**Kryptolebias marmoratus XP_017273440.1, superoxide dismutase**

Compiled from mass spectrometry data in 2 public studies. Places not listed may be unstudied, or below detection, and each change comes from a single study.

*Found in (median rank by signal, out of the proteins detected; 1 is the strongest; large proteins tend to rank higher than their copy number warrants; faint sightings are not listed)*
- liver	#38 of 800 (1 study)
- gonad	#36 of 370 (1 study)
- forebrain	#73 of 1200 (1 study)
- brain	#140 of 810 (1 study)